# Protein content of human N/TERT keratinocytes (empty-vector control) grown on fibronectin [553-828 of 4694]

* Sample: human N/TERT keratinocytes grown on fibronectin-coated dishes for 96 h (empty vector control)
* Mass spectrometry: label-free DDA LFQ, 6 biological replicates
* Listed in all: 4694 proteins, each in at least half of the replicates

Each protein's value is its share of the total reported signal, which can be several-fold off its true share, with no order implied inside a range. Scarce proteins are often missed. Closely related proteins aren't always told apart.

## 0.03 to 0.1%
* ACACA, Acetyl-CoA carboxylase 1
* ACOT7, Cytosolic acyl coenzyme A thioester hydrolase
* ACTR1A, Alpha-centractin
* ADAR, Double-stranded RNA-specific adenosine deaminase
* AHSA1, Activator of 90 kDa heat shock protein ATPase homolog 1
* AKR1C3, Aldo-keto reductase family 1 member C3
* ANXA4, Annexin A4
* ARHGAP1, Rho GTPase-activating protein 1
* BANF1, Barrier-to-autointegration factor
* BTF3, Transcription factor BTF3
* BZW1, eIF5-mimic protein 2
* CAPRIN1, Caprin-1
* CDC37, Hsp90 co-chaperone Cdc37
* CDC42, Cell division control protein 42 homolog
* CNN2, Calponin-2
* CORO1C, Coronin-1C
* CPNE3, Copine-3
* CRYZ, Quinone oxidoreductase
* CTNNB1, Catenin beta-1
* DBNL, Drebrin-like protein
* DCTN2, Dynactin subunit 2
* DDT/DDTL, D-dopachrome decarboxylase
* DDX17, Probable ATP-dependent RNA helicase DDX17
* EIF3D, Eukaryotic translation initiation factor 3 subunit D
* EIF3F, Eukaryotic translation initiation factor 3 subunit F
* EIF4G2, Eukaryotic translation initiation factor 4 gamma 2
* ELAVL1, ELAV-like protein 1
* ESYT1, Extended synaptotagmin-1
* ETF1, Eukaryotic peptide chain release factor subunit 1
* FAM83H, Protein FAM83H
* FARSB, Phenylalanine--tRNA ligase beta subunit
* GLRX3, Glutaredoxin-3
* GNAI2, Guanine nucleotide-binding protein G(i) subunit alpha-2
* GNB1, Guanine nucleotide-binding protein G(I)/G(S)/G(T) subunit beta-1
* GPD2, Glycerol-3-phosphate dehydrogenase, mitochondrial
* GSN, Gelsolin
* GSPT1, Eukaryotic peptide chain release factor GTP-binding subunit ERF3A
* HARS1, Histidine--tRNA ligase, cytoplasmic
* HMGB1/HMGB1P1, High mobility group protein B1
* HNRNPDL, Heterogeneous nuclear ribonucleoprotein D-like
* HNRNPUL2, Heterogeneous nuclear ribonucleoprotein U-like protein 2
* HSD17B10, 3-hydroxyacyl-CoA dehydrogenase type-2
* HSD17B12, Very-long-chain 3-oxoacyl-CoA reductase
* IDI1, Isopentenyl-diphosphate Delta-isomerase 1
* ITGA2, Integrin alpha-2
* JPT1, Jupiter microtubule associated homolog 1
* KRT81/KRT86/KRT83/…, Keratin, type II cuticular Hb1
* KTN1, Kinectin
* LAP3, Cytosol aminopeptidase
* LASP1, LIM and SH3 domain protein 1
* LMNB2, Lamin-B2
* MAP2K1, Dual specificity mitogen-activated protein kinase kinase 1
* MAT2A, S-adenosylmethionine synthase isoform type-2
* MTPN, Myotrophin
* MYBBP1A, Myb-binding protein 1A
* NAP1L4, Nucleosome assembly protein 1-like 4
* NIBAN2, Protein Niban 2
* NOP56, Nucleolar protein 56
* NPEPPS, Puromycin-sensitive aminopeptidase
* NSDHL, Sterol-4-alpha-carboxylate 3-dehydrogenase, decarboxylating
* OTUB1, Ubiquitin thioesterase OTUB1
* PDXK, Pyridoxal kinase
* PFKL, ATP-dependent 6-phosphofructokinase, liver type
* PPP2CB, Serine/threonine-protein phosphatase 2A catalytic subunit beta isoform
* PRMT5, Protein arginine N-methyltransferase 5
* PSAP, Prosaposin
* PSMA2, Proteasome subunit alpha type-2
* PSMA3, Proteasome subunit alpha type-3
* PSMA4, Proteasome subunit alpha type-4
* PSMC3, 26S proteasome regulatory subunit 6A
* PSMD6, 26S proteasome non-ATPase regulatory subunit 6
* PSMD7, 26S proteasome non-ATPase regulatory subunit 7
* PTPN1, Tyrosine-protein phosphatase non-receptor type 1
* RAB6A, Ras-related protein Rab-6A
* RAC1, Ras-related C3 botulinum toxin substrate 1
* RALY, RNA-binding protein Raly
* RBMX, RNA-binding motif protein, X chromosome
* RCC2, Protein RCC2
* RCN1, Reticulocalbin-1
* RECQL, ATP-dependent DNA helicase Q1
* RHOC, Rho-related GTP-binding protein RhoC
* RPL28, Large ribosomal subunit protein eL28
* RPLP1, Large ribosomal subunit protein P1
* RPS10, Small ribosomal subunit protein eS10
* RSL1D1, Ribosomal L1 domain-containing protein 1
* SEC31A, Protein transport protein Sec31A
* SH3BGRL3, SH3 domain-binding glutamic acid-rich-like protein 3
* SKP1, S-phase kinase-associated protein 1
* SNRPD2, Small nuclear ribonucleoprotein Sm D2
* SNRPD3, Small nuclear ribonucleoprotein Sm D3
* SORD, Sorbitol dehydrogenase
* TMED10, Transmembrane emp24 domain-containing protein 10
* TNPO1, Transportin-1
* TPM2, Tropomyosin beta chain
* TRAP1, Heat shock protein 75 kDa, mitochondrial
* TRIM25, E3 ubiquitin/ISG15 ligase TRIM25
* TRIM29, Tripartite motif-containing protein 29
* TXNRD1, Thioredoxin reductase 1, cytoplasmic
* U2AF2, Splicing factor U2AF 65 kDa subunit
* UAP1, UDP-N-acetylhexosamine pyrophosphorylase
* UBA6, Ubiquitin-like modifier-activating enzyme 6
* UBR4, E3 ubiquitin-protein ligase UBR4
* UGDH, UDP-glucose 6-dehydrogenase
* UGGT1, UDP-glucose:glycoprotein glucosyltransferase 1
* USP14, Ubiquitin carboxyl-terminal hydrolase 14

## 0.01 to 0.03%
* ACADVL, Very long-chain specific acyl-CoA dehydrogenase, mitochondrial
* ACSS2, Acetyl-coenzyme A synthetase, cytoplasmic
* ADK, Adenosine kinase
* AIMP1, Aminoacyl tRNA synthase complex-interacting multifunctional protein 1
* AK2, Adenylate kinase 2, mitochondrial
* AKR1A1, Aldo-keto reductase family 1 member A1
* ALYREF, THO complex subunit 4
* ANP32B, Acidic leucine-rich nuclear phosphoprotein 32 family member B
* ANXA7, Annexin A7
* AP2A1, AP-2 complex subunit alpha-1
* AP3B1, AP-3 complex subunit beta-1
* APEH, Acylamino-acid-releasing enzyme
* ARF4, ADP-ribosylation factor 4
* ARPC3, Actin-related protein 2/3 complex subunit 3
* ASNS, Asparagine synthetase [glutamine-hydrolyzing]
* ATP5F1C, ATP synthase F(1) complex subunit gamma, mitochondrial
* ATP5PB, ATP synthase peripheral stalk subunit b, mitochondrial
* ATP6V1A, V-type proton ATPase catalytic subunit A
* BAG3, BAG family molecular chaperone regulator 3
* CARS1, Cysteine--tRNA ligase, cytoplasmic
* CAST, Calpastatin
* CAVIN1, Caveolae-associated protein 1
* CD44, CD44 antigen
* CD59, CD59 glycoprotein
* CDK1, Cyclin-dependent kinase 1
* CHMP4B, Charged multivesicular body protein 4b
* CKAP5, Cytoskeleton-associated protein 5
* CLIC4, Chloride intracellular channel protein 4
* CNN3, Calponin-3
* COLGALT1, Procollagen galactosyltransferase 1
* COMT, Catechol O-methyltransferase
* CORO1B, Coronin-1B
* COTL1, Coactosin-like protein
* COX4I1, Cytochrome c oxidase subunit 4 isoform 1, mitochondrial
* COX5A, Cytochrome c oxidase subunit 5A, mitochondrial
* CSNK2A1/CSNK2A3, Casein kinase II subunit alpha
* CSTA, Cystatin-A
* CYFIP1, Cytoplasmic FMR1-interacting protein 1
* DBN1, Drebrin
* DNAJA2, DnaJ homolog subfamily A member 2
* DNAJB1, DnaJ homolog subfamily B member 1
* DNM2, Dynamin-2
* DST, Dystonin
* DYNC1I2, Cytoplasmic dynein 1 intermediate chain 2
* ECPAS, Proteasome adapter and scaffold protein ECM29
* EEA1, Early endosome antigen 1
* EFEMP1, EGF-containing fibulin-like extracellular matrix protein 1
* EHD1, EH domain-containing protein 1
* EHD4, EH domain-containing protein 4
* EIF1, Eukaryotic translation initiation factor 1
* EIF2A, Eukaryotic translation initiation factor 2A
* EIF2AK2, Interferon-induced, double-stranded RNA-activated protein kinase
* EIF3G, Eukaryotic translation initiation factor 3 subunit G
* EIF3H, Eukaryotic translation initiation factor 3 subunit H
* EIF4B, Eukaryotic translation initiation factor 4B
* EIF5, Eukaryotic translation initiation factor 5
* ELOC, Elongin-C
* EPS8L2, Epidermal growth factor receptor kinase substrate 8-like protein 2
* ERH, Enhancer of rudimentary homolog
* ETFB, Electron transfer flavoprotein subunit beta
* FARSA, Phenylalanine--tRNA ligase alpha subunit
* FBL, rRNA 2'-O-methyltransferase fibrillarin
* FBLIM1, Filamin-binding LIM protein 1
* FDFT1, Squalene synthase
* G3BP2, Ras GTPase-activating protein-binding protein 2
* GNB2, Guanine nucleotide-binding protein G(I)/G(S)/G(T) subunit beta-2
* GPX1, Glutathione peroxidase 1
* GRPEL1, GrpE protein homolog 1, mitochondrial
* GSS, Glutathione synthetase
* HK2, Hexokinase-2
* HPRT1, Hypoxanthine-guanine phosphoribosyltransferase
* IARS2, Isoleucine--tRNA ligase, mitochondrial
* IGF2BP2, Insulin-like growth factor 2 mRNA-binding protein 2
* ISG15, Ubiquitin-like protein ISG15
* JUP, Junction plakoglobin
* KPNA2, Importin subunit alpha-1
* KPNA3, Importin subunit alpha-4
* KRT6B, Keratin, type II cytoskeletal 6B
* LRRFIP1, Leucine-rich repeat flightless-interacting protein 1
* LSS, Lanosterol synthase
* MAPK1, Mitogen-activated protein kinase 1
* MARCKS, Myristoylated alanine-rich C-kinase substrate
* MCM3, DNA replication licensing factor MCM3
* MCM4, DNA replication licensing factor MCM4
* MCM5, DNA replication licensing factor MCM5
* MCM6, DNA replication licensing factor MCM6
* MCM7, DNA replication licensing factor MCM7
* METAP1, Methionine aminopeptidase 1
* MOB4, MOB-like protein phocein
* MYDGF, Myeloid-derived growth factor
* MYO1C, Unconventional myosin-Ic
* NANS, N-acetylneuraminate-9-phosphate synthase
* NASP, Nuclear autoantigenic sperm protein
* NCKAP1, Nck-associated protein 1
* NOMO2/NOMO3, BOS complex subunit NOMO2
* NOP58, Nucleolar protein 58
* NSFL1C, NSFL1 cofactor p47
* NSUN2, RNA cytosine C(5)-methyltransferase NSUN2
* NUCB2, Nucleobindin-2
* NUDT5, ADP-sugar pyrophosphatase
* NUMA1, Nuclear mitotic apparatus protein 1
* NUP93, Nuclear pore complex protein Nup93
* OAS3, 2'-5'-oligoadenylate synthase 3
* OGDH, 2-oxoglutarate dehydrogenase complex component E1
* PABPC4, Polyadenylate-binding protein 4
* PDCD5, Programmed cell death protein 5
* PGM2, Phosphopentomutase
* PITPNB, Phosphatidylinositol transfer protein beta isoform
* PPA2, Inorganic pyrophosphatase 2, mitochondrial
* PPP2R2A, Serine/threonine-protein phosphatase 2A 55 kDa regulatory subunit B alpha isoform
* PRDX4, Peroxiredoxin-4
* PRPS1, Ribose-phosphate pyrophosphokinase 1
* PSMB3, Proteasome subunit beta type-3
* PSMB5, Proteasome subunit beta type-5
* PSMD14, 26S proteasome non-ATPase regulatory subunit 14
* PSME2, Proteasome activator complex subunit 2
* PSME3, Proteasome activator complex subunit 3
* PUF60, Poly(U)-binding-splicing factor PUF60
* PXN, Paxillin
* RAB11B/RAB11A, Ras-related protein Rab-11B
* RAB14, Ras-related protein Rab-14
* RAB2A, Ras-related protein Rab-2A
* RAD23B, UV excision repair protein RAD23 homolog B
* RANBP2, E3 SUMO-protein ligase RanBP2
* RBBP4, Histone-binding protein RBBP4
* RBM39, RNA-binding protein 39
* RCC1, Regulator of chromosome condensation
* RDX, Radixin
* RNPEP, Aminopeptidase B
* RPL34, Large ribosomal subunit protein eL34
* RPL36AL, Ribosomal protein eL42-like
* RTRAF, RNA transcription, translation and transport factor protein
* SAR1A, Small COPII coat GTPase SAR1A
* SDHA, Succinate dehydrogenase [ubiquinone] flavoprotein subunit, mitochondrial
* SEC13, Protein SEC13 homolog
* SEC23A, Protein transport protein Sec23A
* SEC23B, Protein transport protein Sec23B
* SEC24C, Protein transport protein Sec24C
* SEPTIN11, Septin-11
* SF3A1, Splicing factor 3A subunit 1
* SLC7A5, Large neutral amino acids transporter small subunit 1
* SLK, STE20-like serine/threonine-protein kinase
* SMS, Spermine synthase
* SNRPF, Small nuclear ribonucleoprotein F
* SNRPN/SNRPB, Small nuclear ribonucleoprotein-associated protein N
* SP100, Nuclear autoantigen Sp-100
* SQOR, Sulfide:quinone oxidoreductase, mitochondrial
* SRP72, Signal recognition particle subunit SRP72
* SRRM2, Serine/arginine repetitive matrix protein 2
* SRSF7, Serine/arginine-rich splicing factor 7
* SSRP1, FACT complex subunit SSRP1
* STAU1, Double-stranded RNA-binding protein Staufen homolog 1
* STOM, Stomatin
* STOML2, Stomatin-like protein 2, mitochondrial
* TBCA, Tubulin-specific chaperone A
* TFRC, Transferrin receptor protein 1
* THRAP3, Thyroid hormone receptor-associated protein 3
* TMOD3, Tropomodulin-3
* TMPO, Lamina-associated polypeptide 2, isoform alpha
* TNKS1BP1, 182 kDa tankyrase-1-binding protein
* TUBB8, Tubulin beta-8 chain
* TWF2, Twinfilin-2
* UBA2, SUMO-activating enzyme subunit 2
* UBAP2L, Ubiquitin-associated protein 2-like
* UBE2L3, Ubiquitin-conjugating enzyme E2 L3
* UBE2V1, Ubiquitin-conjugating enzyme E2 variant 1
* UCHL3, Ubiquitin carboxyl-terminal hydrolase isozyme L3
* USO1, General vesicular transport factor p115
* USP5, Ubiquitin carboxyl-terminal hydrolase 5
* VAPB, Vesicle-associated membrane protein-associated protein B/C
* VDAC3, Non-selective voltage-gated ion channel VDAC3